ARID4A (AT-rich interactive domain-containing protein 4A) in Homo sapiens [P29374]

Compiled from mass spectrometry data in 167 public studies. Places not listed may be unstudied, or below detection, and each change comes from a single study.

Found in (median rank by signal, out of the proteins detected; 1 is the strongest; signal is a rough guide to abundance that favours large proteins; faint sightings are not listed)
OVCAR-8 cells; no. 650 of 6000 (1 study)
pancreatic stellate cells; no. 530 of 1300 (1 study)
OCI-Ly1 cells; no. 1600 of 7900 (1 study)
PANC-1 and stellate cell co-culture; no. 840 of 2000 (1 study)
JJN-3 cells; no. 1800 of 8400 (1 study)
NCI-H929 cells; no. 1900 of 8500 (1 study)
CD4+ CAR-T cells; no. 1700 of 5100 (1 study)
cervical squamous cell carcinoma cells; no. 2000 of 6300 (1 study)
KBM-7 cells; no. 2300 of 7500 (1 study)
LS180 cells; no. 3100 of 11000 (1 study)
CD4+ T cells; no. 2800 of 7700 (1 study)
CD4+CCR6+ T cells; no. 2300 of 5000 (1 study)
KM12L4a cells; no. 2500 of 5600 (1 study)
BT-20 cells; no. 3100 of 8100 (1 study)
RC-K8 cells; no. 3100 of 7800 (1 study)
WM239A cells; no. 2900 of 7200 (1 study)
peripheral blood mononuclear cells; no. 2800 of 6100 (2 studies, 2200 to 3400)
MOLT-4 cells; no. 2800 of 6100 (1 study)
EBC-1 cells; no. 3000 of 7100 (1 study)
HFFF-TERT fibroblasts (Homo sapiens with human cytomegalovirus); no. 2700 of 5800 (1 study)
HaCaT cells (Homo sapiens with Human alphaherpesvirus 1); no. 2900 of 6600 (1 study)
HFFF-TERT fibroblasts (Homo sapiens with Human betaherpesvirus 5); no. 3300 of 7800 (1 study)
KYSE-270 cells; no. 3400 of 8300 (1 study)
NALM-6 cells; no. 3500 of 8100 (1 study)
CD34+ hematopoietic stem/progenitor cells; no. 3200 of 7000 (1 study)
TEX cells; no. 3200 of 6800 (1 study)
memory T cells; no. 2900 of 5500 (1 study)
proximal tubular epithelial cells; no. 3100 of 6400 (1 study)
D283 Med cells; no. 3900 of 9600 (1 study)
HepG2 cells; no. 3400 of 7300 (7 studies, 2500 to 5200)
22Rv1 cells; no. 3400 of 7300 (1 study)
MCF-7 cells; no. 3500 of 7400 (13 studies, middle half 2400 to 3900)
blood neutrophils; no. 2900 of 5000 (1 study)
iPSC-derived neural cells; no. 3700 of 8300 (1 study)
THP-1 cells; no. 3300 of 6300 (2 studies, 2800 to 3800)
cancer cell lines; no. 3500 of 7300 (1 study)
Huh7 cells (Homo sapiens with SARS coronavirus); no. 3400 of 6500 (1 study)
CD8+ CAR-T cells; no. 3400 of 6400 (1 study)
HEK293T cells; no. 3700 of 7400 (4 studies, 2900 to 5000)
germinal vesicle oocytes; no. 3300 of 6000 (1 study)
2-cell embryo; no. 3400 of 6100 (1 study)
Kasumi-1 cells; no. 2900 of 4500 (1 study)
VL-17A cells; no. 3400 of 6100 (1 study)
naive T cells; no. 3200 of 5400 (1 study)
HFFF2 cells (Homo sapiens with Human betaherpesvirus 5); no. 3800 of 6800 (1 study)
Huh7 cells; no. 4200 of 8200 (5 studies, 1300 to 6500)
Huh7 cells (Homo sapiens with MERS coronavirus); no. 3900 of 6900 (1 study)
SH-SY5Y cells; no. 4200 of 8100 (6 studies, 1600 to 5400)
NCI-H1568 cells; no. 4000 of 7200 (1 study)
Merkel cell carcinoma xenograft tumor (Homo sapiens with Mus musculus); no. 4900 of 11000 (1 study)
HEK293 cells; no. 4300 of 8200 (5 studies, 1600 to 5300)
HMC3 cells; no. 4300 of 8100 (2 studies, 3000 to 5600)
lymphoma cell lines; no. 4600 of 9100 (1 study)
HaCaT cells; no. 4200 of 7500 (2 studies, 3000 to 5400)
fibroblasts (Homo sapiens with human cytomegalovirus); no. 3900 of 6600 (1 study)
Hs 578T cells; no. 3600 of 5500 (1 study)
1321N1 cells; no. 5100 of 11000 (1 study)
T-ALL cells; no. 4200 of 7500 (1 study)
IMR-90 cells; no. 4500 of 8500 (1 study)
U2OS cells; no. 4100 of 6700 (5 studies, 1500 to 5100)
LNCaP cells; no. 3900 of 6300 (1 study)
HFFF2 cells; no. 4100 of 6700 (1 study)
peripheral blood AML blasts; no. 3700 of 5500 (1 study)
Ramos cells; no. 4100 of 6600 (1 study)
MDA-MB-468 cells; no. 5200 of 11000 (1 study)
K562 cells; no. 4400 of 7800 (6 studies, 2600 to 5300)
U937 cells; no. 4300 of 7300 (1 study)
bone marrow plasma cells; no. 3900 of 5900 (1 study)
MAST109 cells; no. 4700 of 8700 (1 study)
HAP1 cells; no. 4700 of 8300 (2 studies, 4000 to 5300)
NCI-H2030 cells; no. 4500 of 7900 (1 study)
Panc 10.05 cells; no. 3800 of 5500 (1 study)
MIA PaCa-2 cells; no. 4200 of 6500 (2 studies, 3500 to 4900)
Mast97 cells; no. 4900 of 8700 (1 study)
SU.86.86 cells; no. 4600 of 7900 (1 study)
LM2 cells; no. 4500 of 7400 (1 study)
N/TERT-1 keratinocytes; no. 4300 of 6900 (1 study)
Jurkat cells; no. 4600 of 7500 (6 studies, 1900 to 5900)
fibroblasts (Homo sapiens with Human betaherpesvirus 5); no. 4400 of 6900 (1 study)
placenta barrier model; no. 4500 of 7000 (1 study)
colon organoids; no. 4600 of 7500 (1 study)
KCNR cells; no. 5000 of 8700 (1 study)
embryoid bodies; no. 4600 of 7200 (1 study)
fibroblasts; no. 4800 of 7600 (1 study)
SW1990 cells; no. 4600 of 7000 (1 study)
induced pluripotent stem cells; no. 4900 of 7800 (4 studies, 3900 to 5200)
MCF7 and T47D cells; no. 4700 of 7400 (1 study)
COR-L24 cells; no. 5100 of 8500 (1 study)
A549 cells (Homo sapiens with Influenza A virus); no. 5200 of 8800 (2 studies, 4200 to 6300)
mobilized peripheral blood CD34+ cells; no. 5100 of 8300 (1 study)
SK-MEL-2 cells; no. 5000 of 8000 (1 study)
KM12SM cells; no. 4600 of 6700 (1 study)
DLD-1 cells; no. 5000 of 7800 (2 studies, 4600 to 5300)
A2780 cells; no. 4800 of 7300 (1 study)
TT cells; no. 5100 of 8100 (1 study)
A549 cells; no. 5100 of 8000 (5 studies, 1200 to 6300)
LP-1 cells; no. 5200 of 8100 (1 study)
HT-1080 cells; no. 5300 of 8500 (2 studies, 4900 to 5800)
HCT116 cells; no. 5500 of 9000 (3 studies, 4000 to 6000)
embryonic stem cells; no. 5600 of 9200 (2 studies, 5000 to 6100)
MDA-MB-231 cells; no. 5400 of 8500 (4 studies, 3600 to 6300)
leukemic stem/progenitor cells; no. 5200 of 7800 (1 study)
OV231 cells; no. 5000 of 7200 (1 study)
U-87 MG cells; no. 5100 of 7400 (1 study)
BT-549 cells; no. 5200 of 7500 (1 study)
Calu-3 cells; no. 5100 of 7400 (1 study)
MV4-11 cells; no. 5500 of 8400 (2 studies, 5000 to 6100)
medulloblastoma; no. 5400 of 8200 (1 study)
RKO cells; no. 5200 of 7400 (1 study)
OPM-2 cells; no. 5400 of 8100 (1 study)
medulloblastoma tumor; no. 5500 of 8300 (1 study)
PC-3 cells; no. 5300 of 7600 (3 studies, 4400 to 6100)
iPSC-derived retinal pigment epithelium; no. 5300 of 7600 (1 study)
cultured cancer cells; no. 5600 of 8300 (1 study)
MM.1S cells; no. 5600 of 8300 (1 study)
SK-MEL-28 cells; no. 6400 of 11000 (1 study)
SEM cells; no. 5600 of 8100 (1 study)
NCI-H1975 cells; no. 5500 of 7900 (1 study)
ARPE-19 cells; no. 5700 of 8300 (1 study)
prostate cancer cells; no. 6300 of 9600 (1 study)
kidney tubular epithelial cells; no. 6200 of 9200 (1 study)
iPSC-derived cardiomyocytes; no. 7200 of 11000 (1 study)

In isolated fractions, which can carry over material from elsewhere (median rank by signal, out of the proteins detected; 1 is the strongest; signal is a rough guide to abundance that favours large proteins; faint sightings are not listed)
RPE1 cells, chromatin; no. 870 of 4600 (1 study)
Huh7 cells, nucleus; no. 990 of 4200 (1 study)

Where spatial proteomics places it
nucleus; NCI-H1975 cells, NCI-H2009 cells, NCI-H727 cells, HEK293 cells
nucleus, including speckles; HCC827 cells, MCF7 cells, NCI-H322 cells

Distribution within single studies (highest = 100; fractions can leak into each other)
MCF7 cells 100, LCC2 cells 82, HCC70 cells 65, HCC1569 cells 60, down to HCC1954 cells 43
MCF7 cells 100, HCC38 cells 60, HCC1143 cells 56, CAL-51 cells 50, down to HCC1419 cells 39
COG-LL-394h cells 100, BE-13 cells 96, PEER cells 91, NALL-1 cells 91, down to SUP-B15 cells 35
KYSE-270 cells 100, TT cells 42, SU.86.86 cells 40, COR-L24 cells 38
MCF7 cells 100, NCI-H2030 cells 61, SK-MEL-2 cells 49, Jurkat cells 48, down to A431 cells 20
pancreatic stellate cells 100, PANC-1 cells 76, PANC-1 and stellate cell co-culture 48
fractions of neural stem cells: nucleus 100, whole 24, cytosol 11

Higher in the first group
WEHI-092 (10 µM, 24 h) vs DMSO — human MDA-MB-231 breast cancer cells — 1.6× (n=5)
WEHI-092 (24 h) vs DMSO — human MDA-MB-231 breast cancer cells — 1.6× (n=5)
retinoic acid then retinoic acid plus TPA in 10% FBS for 6 days vs undifferentiated — human SH-SY5Y neuroblastoma cells — 1.9× (n=3)
8 days vs 0 min of differentiation — human pluripotent stem cells differentiating into cerebral organoids — 1.4× (n=4)
DON vs untreated — human U937 promonocytic cells — 1.3× (n=3)
DON plus prostratin vs untreated — human U937 promonocytic cells — 1.3× (n=3)

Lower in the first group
EBV infection (2 days) vs uninfected — primary B cells isolated from human peripheral blood and cultured — 1.9× (n=3)
EBV infection (4 days) vs uninfected — primary B cells isolated from human peripheral blood and cultured — 2.2× (n=3)
EBV infection (7 days) vs uninfected — primary B cells isolated from human peripheral blood and cultured — 2.3× (n=3)
EBV infection (14 days) vs uninfected — primary B cells isolated from human peripheral blood and cultured — 2.6× (n=3)
EBV infection (28 days) vs uninfected — primary B cells isolated from human peripheral blood and cultured — 2.7× (n=3)
cortical organoids (IDMA medium) vs undifferentiated iPSCs — 10-week cortical organoids differentiated from human induced pluripotent stem cells vs human induced pluripotent stem cells (UCLiOO017-A-1 line) — quantified only in iPSC (n=3)
chronic heat stress 39 °C for 1 day vs 37 °C, wild type — human HEK293T cells — 4× (n=3)
chronic heat stress 39 °C for 4 days vs 37 °C, wild type — human HEK293T cells — 3.7× (n=3)
chronic heat stress 39 °C for 4 days vs 37 °C, Hsp90α knockout — human HEK293T cells — 6.3× (n=3)
chronic heat stress 39 °C for 1 day vs 37 °C, Hsp90β knockout — human HEK293T cells — 2.3× (n=3)
miR-34a vs negative control siRNA — human HEK293T cells — 1.4× (n=5)
day 60 vs day 5 of maturation, cTnC D65A mutant — human iPSC-derived cardiomyocytes — quantified only in D65A day 5 (n=3)
day 14 of neuronal differentiation vs undifferentiated iPSCs — human KOLF2.1J iPSCs differentiated into neurons in culture — 2.2× (n=5)
palbociclib (7 days) vs DMSO, serum-free medium for the last 24 h — human MDA-MB-231 breast cancer cells — 1.3× (n=3)
wheldone (1 µM, 24 h) vs DMSO — human OV231 ovarian cancer cells — 1.6× (n=3)
wheldone (1 µM, 24 h) vs DMSO — human OVCAR3 ovarian cancer cells — 1.5× (n=3)
day 8 vs day 0 of neuronal induction, 2D culture — human ReNcell neural stem cells differentiated into neurons — 1.4× (n=2)
day 18 vs day 0 of neuronal induction, 2D culture — human ReNcell neural stem cells differentiated into neurons — 1.4× (n=2)
differentiation for 10 days vs undifferentiated, wild type — human SH-SY5Y neuroblastoma cells — 1.6× (n=3)

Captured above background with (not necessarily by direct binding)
HDAC1-FLAG pull-down vs control pull-down — anti-FLAG pull-downs from human HAP1 cells — 200× (n=3)
HDAC1-BirA* pull-down vs BirA*-NLS — streptavidin pull-downs from human HEK293T cells transiently expressing BirA* fusion proteins — 4.3× (n=3)
anti-SUMO2/3 IP vs control IgG IP, in wild-type cells — immunoprecipitates from human U2OS cells — quantified only in WT SUMO2/3 IP (n=3)
anti-SUMO2/3 IP vs control IgG IP, in SENP3 knockout cells — immunoprecipitates from human U2OS cells — quantified only in KO SUMO2/3 IP (n=3)
SUMO2/3 pull-down vs IgG control pull-down, vehicle-treated — RIME chromatin pull-downs from human VCaP cells — quantified only in SUMO DMSO vehicle (n=3)

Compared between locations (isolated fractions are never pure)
late vs early endosomes, infected without amphotericin B — Homo sapiens A549 cells — 1.6× lower (n=3)
nucleus vs cytosol, resting cells — Homo sapiens CD4+ T cells — 9.1× higher (n=3)
nucleus vs whole cell input — human neural stem cells — 4.1× higher (n=4)
nucleus vs cytosol — human neural stem cells — 8.3× higher (n=4)

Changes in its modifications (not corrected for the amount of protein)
S1140 phosphorylation (P29374): 30 min anti-IgM stimulation vs unstimulated, both with DMSO solvent — human BL-2 Burkitt lymphoma cells — 1.4× lower (n=2)
S1140 phosphorylation (P29374): LB-100 (4 µM, 12 h) vs untreated — human SW-480 colorectal adenocarcinoma cells — 2.1× lower (n=4)
S1140 and/or S1145 phosphorylation (P29374): 10% serum (10 min) vs untreated — human HaCaT cells — 2× lower (n=4)
S1140 and/or S1145 phosphorylation (P29374): Salmonella infection (30 min) vs uninfected — human HCT116 cells — 1.9× lower (n=3)
S1140 and/or S1145 phosphorylation (P29374): Salmonella infection (2 h) vs uninfected — human HCT116 cells — 2× lower (n=3)
S1140 and/or S1145 phosphorylation (P29374): cisplatin for 24 h vs untreated, V5 control cells — human OVCAR5 ovarian cancer cells — quantified only in V5 cisplatin 24h (n=4)
S1145 phosphorylation (P29374): 30 min anti-IgM stimulation vs unstimulated, both with DMSO solvent — human BL-2 Burkitt lymphoma cells — 1.5× lower (n=2)
S147 and/or T151 phosphorylation (P29374): Salmonella infection (30 min) vs uninfected — human HCT116 cells — 2.3× higher (n=3)
S147 and/or T151 phosphorylation (P29374): Salmonella infection (2 h) vs uninfected — human HCT116 cells — 1.6× higher (n=3)
S147 and/or T151 phosphorylation (P29374): Salmonella infection for 2 h vs 30 min — human HCT116 cells — 1.7× lower (n=3)
S159 and/or S160 phosphorylation (P29374): 30 min anti-IgM stimulation vs unstimulated, both with DMSO solvent — human BL-2 Burkitt lymphoma cells — 1.4× lower (n=2)
S159 and/or S160 phosphorylation (P29374): vvDD-IL2 vaccinia virus infection vs mock — human PANC-1 pancreatic carcinoma cells — 1.5× lower (n=4)
S557 phosphorylation (P29374): 8 days vs 0 min of differentiation — human pluripotent stem cells differentiating into cerebral organoids — 1.9× higher (n=4)
S676 phosphorylation (P29374): 10% serum (10 min) vs untreated — human BT-474 cells — 2× lower (n=4)
S676 phosphorylation (P29374): 10% serum (10 min) vs untreated — human MIA PaCa-2 cells — 32× lower (n=4)
S716 phosphorylation (P29374): MRTX1257 (24 h) vs DMSO — human NCI-H358 lung cancer cells — 1.3× higher (n=4)
S716 phosphorylation (P29374): MRTX1257 (24 h) vs DMSO — human MIA PaCa-2 pancreatic cancer cells — 1.7× higher (n=4)
S840 phosphorylation (P29374): MRTX1257 (24 h) vs DMSO — human MIA PaCa-2 pancreatic cancer cells — 1.3× higher (n=4)
S840 phosphorylation (P29374): additional 10% serum (10 min) vs untreated — human SU-DHL-4 cells — 87× higher (n=4)
S863 phosphorylation (P29374): cisplatin for 24 h vs untreated, V5-CT45 cells — human OVCAR5 ovarian cancer cells — 2.2× lower (n=4)
S863 phosphorylation (P29374): 8 days vs 0 min of differentiation — human pluripotent stem cells differentiating into cerebral organoids — 1.3× higher (n=4)
S864 phosphorylation (P29374): 4 days vs 0 min of differentiation — human pluripotent stem cells differentiating into cerebral organoids — 1.3× higher (n=4)
S864 phosphorylation (P29374): 8 days vs 0 min of differentiation — human pluripotent stem cells differentiating into cerebral organoids — 1.5× higher (n=4)
S864 phosphorylation (P29374): LB-100 (4 µM, 12 h) vs untreated — human SW-480 colorectal adenocarcinoma cells — 1.7× lower (n=4)
Y507 phosphorylation (P29374): 30 min anti-IgM stimulation vs unstimulated, both with DMSO solvent — human BL-2 Burkitt lymphoma cells — 3.4× higher (n=2)